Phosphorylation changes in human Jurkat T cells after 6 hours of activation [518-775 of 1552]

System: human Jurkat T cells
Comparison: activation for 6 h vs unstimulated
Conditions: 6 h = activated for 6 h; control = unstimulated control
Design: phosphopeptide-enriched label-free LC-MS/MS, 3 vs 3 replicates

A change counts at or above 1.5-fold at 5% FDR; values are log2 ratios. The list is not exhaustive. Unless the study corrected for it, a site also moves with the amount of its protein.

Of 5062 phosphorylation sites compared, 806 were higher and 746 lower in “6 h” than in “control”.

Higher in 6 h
gene name,site,accession,protein,log2 ratio,replicates agreeing,q
RPS6,S244 and/or S247,P62753,Small ribosomal subunit protein eS6,+1.6,3/3,0.005
TPD52,S171,P55327,Tumor protein D52,+1.6,3/3,0.0005
TASOR,S927,Q9UK61,Protein TASOR,+1.6,2/2,0.04
SRRM1,S426,Q8IYB3,Serine/arginine repetitive matrix protein 1,+1.6,3/3,0.006
TOMM20,S138,Q15388,Mitochondrial import receptor subunit TOM20 homolog,+1.6,3/3,0.004
SUN2,S12,Q9UH99,SUN domain-containing protein 2,+1.6,3/3,0.005
UTP18,S121,Q9Y5J1,U3 small nucleolar RNA-associated protein 18 homolog,+1.6,3/3,0.02
MDC1,T455,Q14676,Mediator of DNA damage checkpoint protein 1,+1.5,3/3,0.01
AKAP11,S448,Q9UKA4,A-kinase anchor protein 11,+1.5,3/3,0.002
MED14,S617,O60244,Mediator of RNA polymerase II transcription subunit 14,+1.5,3/3,0.005
SNW1,S14,Q13573,SNW domain-containing protein 1,+1.5,3/3,0.003
SRRM2,S818,Q9UQ35,Serine/arginine repetitive matrix protein 2,+1.5,3/3,0.003
WIZ,S1017,O95785,Protein Wiz,+1.5,3/3,0.001
POLD3,S307,Q15054,DNA polymerase delta subunit 3,+1.5,3/3,0.001
MPRIP,S224,Q6WCQ1,Myosin phosphatase Rho-interacting protein,+1.5,3/3,0.001
WIZ,S996,O95785,Protein Wiz,+1.5,3/3,0.003
PDHA1,S293,P08559,"Pyruvate dehydrogenase E1 component subunit alpha, somatic form, mitochondrial",+1.5,3/3,0.006
WAC,S511,Q9BTA9,WW domain-containing adapter protein with coiled-coil,+1.5,3/3,0.0007
MAP7D1,S113,Q3KQU3,MAP7 domain-containing protein 1,+1.5,3/3,0.006
RFC1,S190,P35251,Replication factor C subunit 1,+1.5,3/3,0.001
MPRIP,S220,Q6WCQ1,Myosin phosphatase Rho-interacting protein,+1.5,2/2,0.005
SON,S2009,P18583,Protein SON,+1.5,3/3,0.0008
UIMC1,S101,Q96RL1,BRCA1-A complex subunit RAP80,+1.5,3/3,0.003
FBL,S124,P22087,rRNA 2'-O-methyltransferase fibrillarin,+1.5,2/2,0.006
SRRT,S319,Q9BXP5,Serrate RNA effector molecule homolog,+1.5,3/3,0.04
NCBP3,S415,Q53F19,Nuclear cap-binding protein subunit 3,+1.5,2/2,0.01
MAP1A,S2019,P78559,Microtubule-associated protein 1A,+1.5,3/3,0.0006
LBR,S67,Q14739,Delta(14)-sterol reductase LBR,+1.5,2/2,0.003
DDX3X,S90,O00571,ATP-dependent RNA helicase DDX3X,+1.5,3/3,0.002
DCP1A,S315 and/or S319,Q9NPI6,mRNA-decapping enzyme 1A,+1.5,3/3,0.002
SPEN,S1268,Q96T58,Msx2-interacting protein,+1.5,3/3,0.003
SVIL,S245,O95425,Supervillin,+1.5,3/3,0.0007
NUP88,S35,Q99567,Nuclear pore complex protein Nup88,+1.5,3/3,0.003
MAP7D1,S125,Q3KQU3,MAP7 domain-containing protein 1,+1.5,3/3,0.01
MFSD6,S733,Q6ZSS7,Major facilitator superfamily domain-containing protein 6,+1.5,2/2,0.002
USP42,S615,Q9H9J4,Ubiquitin carboxyl-terminal hydrolase 42,+1.5,2/2,0.05
ZC3HC1,S335,Q86WB0,Zinc finger C3HC-type protein 1,+1.5,3/3,0.001
SRRM2,S1404,Q9UQ35,Serine/arginine repetitive matrix protein 2,+1.5,2/2,0.003
NFIL3,S301,Q16649,Nuclear factor interleukin-3-regulated protein,+1.5,3/3,0.003
ZC3HC1,S344,Q86WB0,Zinc finger C3HC-type protein 1,+1.5,3/3,0.0006
PPM1G,S527,O15355,Protein phosphatase 1G,+1.5,3/3,0.008
SRRM2,T288,Q9UQ35,Serine/arginine repetitive matrix protein 2,+1.5,3/3,0.001
NCBP1,S7,Q09161,Nuclear cap-binding protein subunit 1,+1.5,3/3,0.002
RNF169,S368,Q8NCN4,E3 ubiquitin-protein ligase RNF169,+1.5,2/2,0.02
RANBP2,T799,P49792,E3 SUMO-protein ligase RanBP2,+1.5,3/3,0.01
RBM17,S222,Q96I25,Splicing factor 45,+1.5,2/2,0.003
NCK1,S85,P16333,SH2/SH3 adapter protein NCK1,+1.5,3/3,0.003
GIGYF2,S30,Q6Y7W6,GRB10-interacting GYF protein 2,+1.5,3/3,0.001
SKA3,S152,Q8IX90,Spindle and kinetochore-associated protein 3,+1.5,2/2,0.005
GIT1,S362,Q9Y2X7,ARF GTPase-activating protein GIT1,+1.5,3/3,0.0006
MATR3,S164,P43243,Matrin-3,+1.5,3/3,0.007
RP2,S28,O75695,Protein XRP2,+1.5,3/3,0.0007
DEK,T13,P35659,Protein DEK,+1.4,3/3,0.004
ACLY,S481,P53396,ATP-citrate synthase,+1.4,3/3,0.001
RGS10,S10,O43665,Regulator of G-protein signaling 10,+1.4,3/3,0.02
UTP18,S210,Q9Y5J1,U3 small nucleolar RNA-associated protein 18 homolog,+1.4,3/3,0.004
STAU1,S278,O95793,Double-stranded RNA-binding protein Staufen homolog 1,+1.4,3/3,0.004
OSBP,S190 and/or S193,P22059,Oxysterol-binding protein 1,+1.4,3/3,0.001
TCOF1,S1257,Q13428,Treacle protein,+1.4,2/2,0.01
SRRM2,S484,Q9UQ35,Serine/arginine repetitive matrix protein 2,+1.4,3/3,0.01
TOM1,S462,O60784,Target of Myb1 membrane trafficking protein,+1.4,2/2,0.009
RFTN1,S220,Q14699,Raftlin,+1.4,3/3,0.02
RBM12B,S839,Q8IXT5,RNA-binding protein 12B,+1.4,3/3,0.0008
H1-4,T18,P10412,Histone H1.4,+1.4,3/3,0.0007
NPIPB3,S983,Q92617,Nuclear pore complex-interacting protein family member B3,+1.4,3/3,0.003
ZNF22,S49,P17026,Zinc finger protein 22,+1.4,3/3,0.002
MDC1,S495 and/or S498,Q14676,Mediator of DNA damage checkpoint protein 1,+1.4,3/3,0.005
SON,S2011,P18583,Protein SON,+1.4,3/3,0.0009
SON,S2013,P18583,Protein SON,+1.4,3/3,0.0009
ILKAP,S13,Q9H0C8,Integrin-linked kinase-associated serine/threonine phosphatase 2C,+1.4,3/3,0.004
USP20,S373,Q9Y2K6,Ubiquitin carboxyl-terminal hydrolase 20,+1.4,3/3,0.008
MAP1A,S1172,P78559,Microtubule-associated protein 1A,+1.4,3/3,0.002
HP1BP3,S6,Q5SSJ5,Heterochromatin protein 1-binding protein 3,+1.4,2/2,0.007
MYBBP1A,S1163,Q9BQG0,Myb-binding protein 1A,+1.4,3/3,0.004
MCM6,S13,Q14566,DNA replication licensing factor MCM6,+1.4,3/3,0.002
EIF4G1,S1231,Q04637,Eukaryotic translation initiation factor 4 gamma 1,+1.4,3/3,0.0009
NUFIP2,S629,Q7Z417,FMR1-interacting protein NUFIP2,+1.4,3/3,0.001
SLC23A2,S78,Q9UGH3,Solute carrier family 23 member 2,+1.4,2/2,0.01
SLC23A2,S81,Q9UGH3,Solute carrier family 23 member 2,+1.4,2/2,0.01
NDEL1,S194 and/or S198,Q9GZM8,Nuclear distribution protein nudE-like 1,+1.4,2/2,0.03
DNM1L,S616,O00429,Dynamin-1-like protein,+1.4,3/3,0.008
C2orf49,S193,Q9BVC5,Ashwin,+1.4,3/3,0.0006
CWC25,S318,Q9NXE8,Pre-mRNA-splicing factor CWC25 homolog,+1.3,3/3,0.009
CWC25,S316,Q9NXE8,Pre-mRNA-splicing factor CWC25 homolog,+1.3,3/3,0.009
PRAG1,S745,Q86YV5,Inactive tyrosine-protein kinase PRAG1,+1.3,3/3,0.006
SRRM2,S1179,Q9UQ35,Serine/arginine repetitive matrix protein 2,+1.3,3/3,0.002
USP42,S1219,Q9H9J4,Ubiquitin carboxyl-terminal hydrolase 42,+1.3,3/3,0.02
RSRC2,S104,Q7L4I2,Arginine/serine-rich coiled-coil protein 2,+1.3,3/3,0.01
SLC66A2,S110,Q8N2U9,Solute carrier family 66 member 2,+1.3,3/3,0.005
VWA7,S461,Q9Y334,von Willebrand factor A domain-containing protein 7,+1.3,3/3,0.001
LBR,S59,Q14739,Delta(14)-sterol reductase LBR,+1.3,3/3,0.002
DNAJB14,S67,Q8TBM8,DnaJ homolog subfamily B member 14,+1.3,3/3,0.03
RBMX,S352,P38159,"RNA-binding motif protein, X chromosome",+1.3,2/2,0.02
RGPD1,S1255,P0DJD0,RANBP2-like and GRIP domain-containing protein 1,+1.3,2/2,0.01
SNX2,S119,O60749,Sorting nexin-2,+1.3,3/3,0.005
CENPF,S3079,P49454,Centromere protein F,+1.3,3/3,0.0009
SF3B1,T273,O75533,Splicing factor 3B subunit 1,+1.3,2/2,0.02
GPN1,S314,Q9HCN4,GPN-loop GTPase 1,+1.3,2/2,0.01
CETN2,S20,P41208,Centrin-2,+1.3,3/3,0.005
PNPLA2,S404,Q96AD5,Patatin-like phospholipase domain-containing protein 2,+1.3,3/3,0.003
SNIP1,S52,Q8TAD8,Smad nuclear-interacting protein 1,+1.3,3/3,0.01
ADD1,S12,P35611,Alpha-adducin,+1.3,3/3,0.008
TCF20,S1522,Q9UGU0,Transcription factor 20,+1.3,3/3,0.005
FKBP15,S956,Q5T1M5,FK506-binding protein 15,+1.3,3/3,0.009
ATRX,S1348 and/or S1352,P46100,Transcriptional regulator ATRX,+1.3,3/3,0.02
MAP7D1,T118,Q3KQU3,MAP7 domain-containing protein 1,+1.3,2/2,0.03
TFPT,S180,P0C1Z6,TCF3 fusion partner,+1.3,3/3,0.007
BAG3,S377,O95817,BAG family molecular chaperone regulator 3,+1.3,3/3,0.003
EEF1D,S133,P29692,Elongation factor 1-delta,+1.3,3/3,0.004
JADE1,S89,Q6IE81,Protein Jade-1,+1.3,3/3,0.003
NOLC1,S623,Q14978,Nucleolar and coiled-body phosphoprotein 1,+1.3,3/3,0.005
LIMA1,S698,Q9UHB6,LIM domain and actin-binding protein 1,+1.3,3/3,0.003
PML,S518,P29590,Protein PML,+1.3,3/3,0.003
ADGRE5,S831,P48960,Adhesion G protein-coupled receptor E5,+1.3,3/3,0.01
EIF2B5,S544,Q13144,Translation initiation factor eIF2B subunit epsilon,+1.3,3/3,0.005
NUP35,T273,Q8NFH5,Nucleoporin NUP35,+1.3,3/3,0.007
SLBP,S182,Q14493,Histone RNA hairpin-binding protein,+1.3,3/3,0.001
GBF1,S1774,Q92538,Golgi-specific brefeldin A-resistance guanine nucleotide exchange factor 1,+1.3,3/3,0.009
EIF4A3,S12,P38919,Eukaryotic initiation factor 4A-III,+1.3,3/3,0.001
PPP1R10,S313,Q96QC0,Serine/threonine-protein phosphatase 1 regulatory subunit 10,+1.3,3/3,0.001
SRRM2,T598,Q9UQ35,Serine/arginine repetitive matrix protein 2,+1.3,3/3,0.04
PTPN7,T66,P35236,Tyrosine-protein phosphatase non-receptor type 7,+1.3,2/2,0.01
ARHGAP4,S906,P98171,Rho GTPase-activating protein 4,+1.3,2/2,0.004
SRRM2,S820,Q9UQ35,Serine/arginine repetitive matrix protein 2,+1.3,3/3,0.004
H1-5,S107,P16401,Histone H1.5,+1.3,3/3,0.002
H1-5,S18,P16401,Histone H1.5,+1.3,3/3,0.005
COPA,S173,P53621,Coatomer subunit alpha,+1.3,3/3,0.001
PCF11,S370 and/or S372,O94913,Pre-mRNA cleavage complex 2 protein Pcf11,+1.2,3/3,0.04
PHF2,S625,O75151,Lysine-specific demethylase PHF2,+1.2,3/3,0.005

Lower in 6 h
gene,residue,accession,description,log2 ratio,replicates agreeing,q
ARFGAP2,S146,Q8N6H7,ADP-ribosylation factor GTPase-activating protein 2,-1.1,3/3,0.001
TRIM11,S85,Q96F44,E3 ubiquitin-protein ligase TRIM11,-1.1,2/2,0.004
CLK3,S76 and/or S78,P49761,Dual specificity protein kinase CLK3,-1.1,3/3,0.002
THOC1,S560,Q96FV9,THO complex subunit 1,-1.1,3/3,0.01
DENND4C,S989,Q5VZ89,DENN domain-containing protein 4C,-1.1,3/3,0.002
PAPOLA,S654,P51003,Poly(A) polymerase alpha,-1.1,3/3,0.03
TNIP1,S266,Q15025,TNFAIP3-interacting protein 1,-1.1,3/3,0.006
ERCC6L2,S560,Q5T890,DNA excision repair protein ERCC-6-like 2,-1.1,3/3,0.003
ARHGAP27,S632,Q6ZUM4,Rho GTPase-activating protein 27,-1.1,3/3,0.006
NKTR,S1146,P30414,NK-tumor recognition protein,-1.1,3/3,0.01
CCT6A,S205,P40227,T-complex protein 1 subunit zeta,-1.1,3/3,0.003
PRKAR2A,S78 and/or S80,P13861,cAMP-dependent protein kinase type II-alpha regulatory subunit,-1.1,3/3,0.002
ZBTB7A,S337,O95365,Zinc finger and BTB domain-containing protein 7A,-1.1,3/3,0.007
SMARCA2,S1572,P51531,SWI/SNF-related matrix-associated actin-dependent regulator of chromatin subfamily A member 2,-1.1,3/3,0.03
CDK11A,S265,Q9UQ88,Cyclin-dependent kinase 11A,-1.1,3/3,0.001
C2CD5,S852,Q86YS7,C2 domain-containing protein 5,-1.1,3/3,0.005
ERC1,S37,Q8IUD2,ELKS/Rab6-interacting/CAST family member 1,-1.1,3/3,0.02
ERBIN,S852,Q96RT1,Erbin,-1.1,3/3,0.02
SRF,S224,P11831,Serum response factor,-1.1,3/3,0.004
USP10,S365,Q14694,Ubiquitin carboxyl-terminal hydrolase 10,-1.1,3/3,0.008
SRRM2,S1581 and/or S1582,Q9UQ35,Serine/arginine repetitive matrix protein 2,-1.1,3/3,0.01
TMX2,S288,Q9Y320,Thioredoxin-related transmembrane protein 2,-1.1,3/3,0.003
PRRC2C,S1249,Q9Y520,Protein PRRC2C,-1.1,3/3,0.03
PPIL4,S178,Q8WUA2,Peptidyl-prolyl cis-trans isomerase-like 4,-1.1,3/3,0.003
CLASP2,S360,O75122,CLIP-associating protein 2,-1.1,3/3,0.009
MAP1A,S1069,P78559,Microtubule-associated protein 1A,-1.1,3/3,0.01
CRTC3,S62,Q6UUV7,CREB-regulated transcription coactivator 3,-1.1,3/3,0.003
ULK1,S556,O75385,Serine/threonine-protein kinase ULK1,-1.1,3/3,0.04
GIMAP5,S17,Q96F15,GTPase IMAP family member 5,-1.1,3/3,0.004
SURF2,T195,Q15527,Surfeit locus protein 2,-1.1,3/3,0.004
MARCKSL1,S36,P49006,MARCKS-related protein,-1.1,3/3,0.008
SRRM2,T2289,Q9UQ35,Serine/arginine repetitive matrix protein 2,-1.1,3/3,0.004
MCM2,S40,P49736,DNA replication licensing factor MCM2,-1.1,3/3,0.03
PRKCD,S645,Q05655,Protein kinase C delta type,-1.1,3/3,0.006
NELFE,S251,P18615,Negative elongation factor E,-1.1,3/3,0.008
EEPD1,S25 and/or S31,Q7L9B9,Endonuclease/exonuclease/phosphatase family domain-containing protein 1,-1.1,3/3,0.005
MCM4,S3,P33991,DNA replication licensing factor MCM4,-1.1,3/3,0.003
DPYSL2,T514,Q16555,Dihydropyrimidinase-related protein 2,-1.1,3/3,0.01
NCBP3,S25,Q53F19,Nuclear cap-binding protein subunit 3,-1.1,2/2,0.03
CCNL2,S330,Q96S94,Cyclin-L2,-1.1,2/2,0.02
TBC1D15,S70,Q8TC07,TBC1 domain family member 15,-1.1,2/2,0.01
CRACR2A,S26,Q9BSW2,EF-hand calcium-binding domain-containing protein 4B,-1.1,2/2,0.01
EEF2K,S445,O00418,Eukaryotic elongation factor 2 kinase,-1.1,3/3,0.003
CARD11,S512,Q9BXL7,Caspase recruitment domain-containing protein 11,-1.1,3/3,0.007
ARPP21,S383,Q9UBL0,cAMP-regulated phosphoprotein 21,-1.1,3/3,0.002
PCYT1A,S323,P49585,Choline-phosphate cytidylyltransferase A,-1.1,3/3,0.02
SUMO1,S2,P63165,Small ubiquitin-related modifier 1,-1.1,3/3,0.003
EIF4E2,S13,O60573,Eukaryotic translation initiation factor 4E type 2,-1.1,2/2,0.01
CUSTOS,S138,Q96C57,Protein CUSTOS,-1.1,3/3,0.02
HNRNPA1,S95,P09651,Heterogeneous nuclear ribonucleoprotein A1,-1.1,3/3,0.004
CHMP7,S417,Q8WUX9,Charged multivesicular body protein 7,-1.1,3/3,0.001
SMCR8,S417,Q8TEV9,Guanine nucleotide exchange protein SMCR8,-1.1,3/3,0.01
RB1,T373,P06400,Retinoblastoma-associated protein,-1.1,3/3,0.003
FGD3,S128,Q5JSP0,"FYVE, RhoGEF and PH domain-containing protein 3",-1.1,3/3,0.002
MAP4,T521,P27816,Microtubule-associated protein 4,-1.1,3/3,0.003
TMEM201,S454,Q5SNT2,Transmembrane protein 201,-1.1,3/3,0.002
MTMR12,S716,Q9C0I1,Myotubularin-related protein 12,-1.1,3/3,0.003
PRKCH,S675,P24723,Protein kinase C eta type,-1.1,3/3,0.001
PPA2,S317,Q9H2U2,"Inorganic pyrophosphatase 2, mitochondrial",-1.1,3/3,0.003
TNKS1BP1,S893,Q9C0C2,182 kDa tankyrase-1-binding protein,-1.1,3/3,0.01
RPS27,S11,P42677,Small ribosomal subunit protein eS27,-1.1,3/3,0.001
WDR4,S391,P57081,tRNA (guanine-N(7)-)-methyltransferase non-catalytic subunit WDR4,-1.1,3/3,0.02
MED1,S1251,Q15648,Mediator of RNA polymerase II transcription subunit 1,-1.1,2/2,0.01
GLCCI1,S258,Q86VQ1,Glucocorticoid-induced transcript 1 protein,-1.1,2/2,0.007
CDK18,S132,Q07002,Cyclin-dependent kinase 18,-1.1,2/2,0.02
RNMT,T77,O43148,mRNA cap guanine-N(7) methyltransferase,-1.1,3/3,0.02
FOXK1,T436,P85037,Forkhead box protein K1,-1.1,3/3,0.001
PRRC2C,S1246,Q9Y520,Protein PRRC2C,-1.1,2/2,0.01
ALKBH5,S361,Q6P6C2,RNA demethylase ALKBH5,-1.0,3/3,0.003
MIER3,S52 and/or S53,Q7Z3K6,Mesoderm induction early response protein 3,-1.0,3/3,0.002
NOP58,S502,Q9Y2X3,Nucleolar protein 58,-1.0,3/3,0.003
MINDY1,S441,Q8N5J2,Ubiquitin carboxyl-terminal hydrolase MINDY-1,-1.0,3/3,0.007
CBX1,S91,P83916,Chromobox protein homolog 1,-1.0,3/3,0.02
SRSF11,S434,Q05519,Serine/arginine-rich splicing factor 11,-1.0,3/3,0.004
SPEN,S1918,Q96T58,Msx2-interacting protein,-1.0,3/3,0.02
ZNHIT3,S80,Q15649,Zinc finger HIT domain-containing protein 3,-1.0,2/2,0.006
CCAR2,S124,Q8N163,Cell cycle and apoptosis regulator protein 2,-1.0,3/3,0.004
ACIN1,S478,Q9UKV3,Apoptotic chromatin condensation inducer in the nucleus,-1.0,3/3,0.003
EIF4ENIF1,S345,Q9NRA8,Eukaryotic translation initiation factor 4E transporter,-1.0,2/2,0.009
CIT,S1971,O14578,Citron Rho-interacting kinase,-1.0,3/3,0.01
BCKDHA,S347,P12694,"2-oxoisovalerate dehydrogenase subunit alpha, mitochondrial",-1.0,3/3,0.003
GTF2F1,T389,P35269,General transcription factor IIF subunit 1,-1.0,3/3,0.003
SNX17,S440,Q15036,Sorting nexin-17,-1.0,3/3,0.002
NAA30,S55,Q147X3,N-alpha-acetyltransferase 30,-1.0,3/3,0.03
SEC23IP,S926,Q9Y6Y8,SEC23-interacting protein,-1.0,2/2,0.05
NCL,T76,P19338,Nucleolin,-1.0,3/3,0.03
TAOK3,S442,Q9H2K8,Serine/threonine-protein kinase TAO3,-1.0,3/3,0.008
IQSEC1,S925,Q6DN90,IQ motif and SEC7 domain-containing protein 1,-1.0,3/3,0.008
MAP1A,S644,P78559,Microtubule-associated protein 1A,-1.0,3/3,0.003
ISCU,S14,Q9H1K1,Iron-sulfur cluster assembly enzyme ISCU,-1.0,3/3,0.003
WRNIP1,T116,Q96S55,ATPase WRNIP1,-1.0,3/3,0.006
BABAM1,S29,Q9NWV8,BRISC and BRCA1-A complex member 1,-1.0,3/3,0.02
BNIP2,S114,Q12982,BCL2/adenovirus E1B 19 kDa protein-interacting protein 2,-1.0,3/3,0.003
SYNRG,S1075,Q9UMZ2,Synergin gamma,-1.0,3/3,0.006
NCOR2,S1971,Q9Y618,Nuclear receptor corepressor 2,-1.0,3/3,0.005
FOXK1,S223,P85037,Forkhead box protein K1,-1.0,3/3,0.004
PRKCA,T497,P17252,Protein kinase C alpha type,-1.0,3/3,0.002
IWS1,S398,Q96ST2,Protein IWS1 homolog,-1.0,3/3,0.003
ESCO2,S75,Q56NI9,N-acetyltransferase ESCO2,-1.0,3/3,0.008
KIF1B,S1057,O60333,Kinesin-like protein KIF1B,-1.0,3/3,0.004
ZMYND8,S490,Q9ULU4,MYND-type zinc finger-containing chromatin reader ZMYND8,-1.0,2/2,0.04
UBXN7,S280,O94888,UBX domain-containing protein 7,-1.0,3/3,0.002
DDX23,S14,Q9BUQ8,Probable ATP-dependent RNA helicase DDX23,-1.0,3/3,0.03
CFL1,S3,P23528,Cofilin-1,-1.0,3/3,0.002
VRK3,S136,Q8IV63,Serine/threonine-protein kinase VRK3,-1.0,3/3,0.03
JMY,S713,Q8N9B5,Junction-mediating and -regulatory protein,-1.0,3/3,0.004
IWS1,S250,Q96ST2,Protein IWS1 homolog,-1.0,3/3,0.005
SRSF2,T25,Q01130,Serine/arginine-rich splicing factor 2,-1.0,3/3,0.01
CDC25B,S375,P30305,M-phase inducer phosphatase 2,-1.0,3/3,0.008
PRPF40A,S883,O75400,Pre-mRNA-processing factor 40 homolog A,-1.0,2/2,0.04
ZC3H18,S46,Q86VM9,Zinc finger CCCH domain-containing protein 18,-1.0,3/3,0.002
IWS1,S196 and/or S198,Q96ST2,Protein IWS1 homolog,-1.0,3/3,0.006
SIPA1L2,S1549,Q9P2F8,Signal-induced proliferation-associated 1-like protein 2,-1.0,3/3,0.03
SIPA1L2,S194,Q9P2F8,Signal-induced proliferation-associated 1-like protein 2,-1.0,3/3,0.004
MPRIP,S993,Q6WCQ1,Myosin phosphatase Rho-interacting protein,-1.0,3/3,0.008
TCEAL3,S30,Q969E4,Transcription elongation factor A protein-like 3,-1.0,3/3,0.007
CDK11A,T583,Q9UQ88,Cyclin-dependent kinase 11A,-1.0,2/2,0.009
TUT1,S6,Q9H6E5,Speckle targeted PIP5K1A-regulated poly(A) polymerase,-1.0,3/3,0.002
BOD1L1,S1531,Q8NFC6,Biorientation of chromosomes in cell division protein 1-like 1,-1.0,3/3,0.003
HDGFL2,S652,Q7Z4V5,Hepatoma-derived growth factor-related protein 2,-1.0,3/3,0.006
DDX20,S703,Q9UHI6,Probable ATP-dependent RNA helicase DDX20,-1.0,3/3,0.01
DEPDC1B,S160,Q8WUY9,DEP domain-containing protein 1B,-1.0,3/3,0.01
CBX8,S256,Q9HC52,Chromobox protein homolog 8,-1.0,3/3,0.01
USP39,S82,Q53GS9,Ubiquitin carboxyl-terminal hydrolase 39,-1.0,3/3,0.006
NOP58,S514,Q9Y2X3,Nucleolar protein 58,-1.0,3/3,0.004
P0C880,S14,P0C880,Putative uncharacterized protein FLJ40606,-1.0,3/3,0.004
PSMD11,S14,O00231,26S proteasome non-ATPase regulatory subunit 11,-1.0,3/3,0.004
PLEKHA7,S612,Q6IQ23,Pleckstrin homology domain-containing family A member 7,-1.0,3/3,0.005
IWS1,S400,Q96ST2,Protein IWS1 homolog,-1.0,3/3,0.003